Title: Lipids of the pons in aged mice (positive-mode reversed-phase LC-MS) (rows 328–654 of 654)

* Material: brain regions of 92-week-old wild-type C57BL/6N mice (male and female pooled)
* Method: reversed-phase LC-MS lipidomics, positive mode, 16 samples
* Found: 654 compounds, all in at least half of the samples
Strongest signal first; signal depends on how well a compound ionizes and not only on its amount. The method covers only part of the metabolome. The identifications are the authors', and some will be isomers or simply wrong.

DG 17:0_20:4; PE O-40:5 or PE P-40:4; PC 42:9; PC P-38:6 or PC O-38:7; PC O-38:4 or PC P-38:3; TG 16:0_22:6_22:6; PE 41:6; PE O-35:2 or PE P-35:1; DG 20:0_20:4; PC 42:0; PC 18:2_18:2; PC 44:1; SM 18:0;O2/23:0; SHexCer 18:0;O2/24:1; Sphinganine; PE 40:7; PC 14:0_16:1; PC 24:0_18:2.
Sphingosine 20:1; PE 22:0_18:1; PC 16:0_18:3; Cer 18:1;O2/24:0; PC 24:1_18:2; SM 18:2;O2/20:0; HexCer 18:1;O2/26:0; LPC 20:0; PC 39:5; PE 18:0_24:4; TG 18:0_18:1_18:1; TG 16:0_18:0_20:1; PC 60:6; PC 38:4; PC 43:5; DG 18:1_22:4; CAR 20:1; HexCer 18:1;O2/19:0.
HexCer 18:0;O2/20:0; PS 40:7; PC 44:7; TG 16:0_18:0_20:0; HexCer 17:1;O3/24:0;O; DG 17:0_18:1; PE 40:3; PC 43:4; PC 32:2; SM 32:1;O2; LPC 20:1; PE 42:9; SHexCer 18:1;O2/20:0;O; PE 16:1_22:6; LPE 20:0; SHexCer 18:1;O2/18:0;O; PE P-18:0_24:5 or PE O-18:1_24:5; PC P-40:7 or PC O-40:8.
LPC 18:2; PE 42:5; DG 32:1; SM 18:2;O2/16:0; PI-Cer d38:4;O; Cer 18:0;O2/18:0; PS 42:6; PC 41:7; TG O-56:13; Cer 18:2;O2/21:0; Cer 18:1;O2/21:0; HexCer d46:4; Cer 18:2;O2/20:0; PC 14:0_20:4; LPE 22:1; DG 23:0_18:1; PC 34:3; SM 39:1;O2.
PC O-39:2 or PC P-39:1; PE 46:12; PC 26:1_20:4; Cer 18:2;O2/24:1; PC P-34:2 or PC O-34:3; SHexCer 18:1;O2/26:1; PC O-42:4 or PC P-42:3; Cer 18:1;O2/22:0; PI-Cer d40:0;O; PI 40:4; TG 14:0_16:0_18:1; SHexCer 18:0;O2/24:0; TG 18:0_18:1_22:6; CAR 16:1; HexCer 19:2;O2/24:0; TG 16:0_18:1_18:2; LPC 26:0; TG 18:0_18:1_18:2.
PC 39:4; PC 37:5; TG 16:0_16:1_18:1; PC O-38:1; TG 16:0_22:4_22:6; Cer 40:1;O2; SM 36:3;O2; PC 32:3; PC 14:0_22:6; TG 18:0_22:6_22:6; CAR 20:0; SM 41:2;O2; TG 16:0_18:1_20:4; LPC 16:1; PE 36:5; SM 34:1;O3; SHexCer 18:1;O2/22:1;O; LPC 24:1.
DG 18:1_26:1; LPC 22:0; PG 38:6; PI 36:2; TG 16:0_18:1_22:0; PI 37:4; PS 42:10; LPC 22:1; Cer 34:1;O2; PE 46:10; PC 56:6; PC 42:4; LPE 16:1; PC 37:6; Cer 37:1;O2; PC 60:7; PE 37:1; TG 15:0_18:2_18:2.
DG 34:2; PC 37:3; LPC 23:0; PS 42:4; PC O-55:6 or PC P-55:5; CAR 22:6; TG 16:0_18:0_20:4; PC 15:0_18:2; PE O-40:8; PS 36:3; PC 46:10; PC O-42:2 or PC P-42:1; BMP 18:1_22:6; PC O-38:0; TG 16:0_20:4_22:6; TG 18:0_18:1_20:4; PE 38:7; TG 56:0.
PC 45:5; TG 56:5; PC 32:0; LPC 22:4; LPE 20:2; SM 42:4;O2; PC 58:12; LPE 17:0; PC 36:0; PC 15:0_20:4; CE 22:6; PC O-36:6 or PC P-36:5; PS 24:0_18:1; PC 52:4; PC 52:6; LPC 19:0; PE 36:0; PC 41:0.
TG 18:0_18:0_22:6; PC 29:0; PC 35:4; HexCer 41:2;O2; SHexCer d36:2; LPC 26:1; PE 41:7; CE 20:4; PI 38:3; LPC O-18:2; TG 46:1; TG 18:0_20:4_20:4; PC 17:0; PI 40:7; TG 18:1_18:1_18:2; CAR 12:0; PI 38:1; PS 34:2.
TG 14:0_16:0_18:2; TG 44:0; PG 38:5; TG 18:1_18:1_22:6; PC 39:7; LPE 20:3; Cer 18:0;O2/24:1; PC 54:7; PC 35:3; CAR 17:0; CAR 18:2; TG 16:0_17:0_18:0; PC 17:1_18:2; SM 33:1;O2; SHexCer 18:1;O2/23:1; PC 54:5; DG 16:0_22:6; LPC O-16:1.
TG 58:1; PC O-30:7 or PC P-30:6; Cer 18:0;O2/22:0; TG 14:0_15:0_16:0; PC 46:12; PC O-40:5 or PC P-40:4; LPC O-18:1; LPC 14:0; PC 37:4; PC 44:0; LPE 24:4; TG 49:1; TG 18:1_18:1_22:0; PC 46:1; Cer 18:2;O2/24:0; TG 16:0_16:0_20:4; PC 56:4; PC 22:0_20:3.
PC 43:0; PE O-34:0; LPE 18:2; PC 16:0_9:0;CHO; PC 46:2; TG 18:0_18:0_20:4; CAR 14:1; PC 44:8; PE O-36:0; PC 44:6; SM 40:4;O3; LPC 24:6; SHexCer 18:1;O2/16:0; PC 46:7; TG 18:1_20:4_22:6; TG 16:0_18:1_22:5; TG 15:0_16:0_18:2; Cer 18:1;O2/24:3.
LPC 20:3/0:0; Sphinganine 20:0; CE 18:4; Cer 20:1;O2/24:1; TG 18:1_18:2_22:6; TG 53:1; PC 56:7; HexCer d44:2; BMP 20:4_20:4; LPE 24:6; PC 44:9; PC 58:10; TG 47:0; TG 16:0_18:2_18:2; TG 16:0_18:2_22:6; PI 40:8; PI 36:5; TG 46:2.
PC 41:3; TG 16:0_17:0_18:1; PE P-18:0_22:0 or PE O-18:1_22:0; PC O-29:6 or PC P-29:5; PE O-38:0; PC 45:7; PC O-44:5 or PC P-44:4; TG 16:0_18:2_20:5; PC 35:5; PC 46:4; TG 18:1_22:6_22:6; TG 16:0_18:1_22:4; TG 18:1_18:2_18:2; PS 39:6; PC 43:6; PC 52:5; PE 23:1; PC 60:12.
TG 42:0; HexCer 18:0;O2/26:1; LPE 22:2; TG 18:1_18:1_24:0; PE O-36:4 or PE P-36:3; CL 34:1_36:2; TG 18:0_18:1_20:3; CAR 15:2; DG 18:2_18:2; LPC 20:2; Cer 18:0;O2/23:0; PC 48:1; CAR 22:4; TG 44:1; TG 14:0_16:1_20:4; PC O-31:6 or PC P-31:5; LPC O-18:0; PC O-40:4 or PC P-40:3.
LPE 22:3; PS 44:9; CL 32:0_36:2; LPE 26:6; PS 42:5; LPE 24:5; TG 18:1_18:1_22:4; TG 18:1_18:2_22:0; Sphinganine 24:0; PC P-36:5 or PC O-36:6; TG 18:1_18:2_18:3; TG 40:0; PC 40:8; CAR 10:0; TG 48:3; TG 8:0_12:0_12:0; PC 28:4_28:4; Cer 18:0;O2/24:0.
TG 16:0_18:2_20:4; TG 15:0_16:1_18:2; Sphinganine 25:0; TG 56:4; TG 58:4; TG 17:0_18:1_18:1; TG 44:2; LPE 21:0; TG 51:3; Cer 18:1;O2/26:0; TG 52:5; PC 58:11; TG 16:0_18:2_18:3; TG 42:1; TG 18:0_18:1_20:1; TG 50:3; TG 36:0; PC O-25:6 or PC P-25:5.
TG 40:1; PC 40:4; CE 20:5.